== Polar metabolites in Russet potato tuber (Solanum tuberosum) ==

Russet potatoes from grocery stores were prepared as they are usually eaten, then freeze-dried and powdered. Their polar small molecules were analysed by hydrophilic-interaction LC-MS in negative ion mode, which detects mainly organic acids, sugars and sugar phosphates.

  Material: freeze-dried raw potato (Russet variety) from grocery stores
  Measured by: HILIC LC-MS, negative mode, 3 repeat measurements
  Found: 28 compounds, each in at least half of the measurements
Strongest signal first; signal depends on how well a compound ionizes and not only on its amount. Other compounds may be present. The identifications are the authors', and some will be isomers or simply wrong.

rank	metabolite	found in
1	Malic acid	3/3
2	Glucose	3/3
3	Malonic acid	3/3
4	Allantoin	3/3
5	Glyceric acid	3/3
6	myo-Inositol	3/3
7	Arabonic acid or Xylonic acid	3/3
8	Isocitric lactone	3/3
9	3-Hydroxy-3-methylglutaric acid	3/3
10	Shikimic acid	3/3
11	Galactinol	3/3
12	Fumaric acid	3/3
13	Methylsuccinic acid	3/3
14	Glucoheptose	3/3
15	Glucose 6-phosphate	3/3
16	3-Deoxy-D-manno-octulosonic acid	3/3
17	Glucosamine 6-phosphate	3/3
18	Maleic acid	2/3
19	2,4-Dihydroxybutyric acid	3/3
20	UDP-glucose	3/3
21	3-Methylglutaric acid or 2-Methylglutaric acid	3/3
22	N-Acetylglucosamine 6-phosphate	3/3
23	Galactose 1-phosphate	3/3
24	3-Methyl-2-oxobutanoic acid	2/3
25	UDP-N-acetylglucosamine or UDP-N-acetylgalactosamine	3/3
26	3-Methylglutaconic acid	3/3
27	UDP-galactose	3/3
28	Phosphoenolpyruvic acid	3/3

Malic acid dominates the signal, with glucose a distant second. Further down are sugar phosphates and nucleotide sugars such as glucose 6-phosphate, UDP-glucose and UDP-galactose, intermediates of the starch and cell-wall synthesis that is active in tubers. Allantoin, a nitrogen-transport ureide formed from purine breakdown, is also present.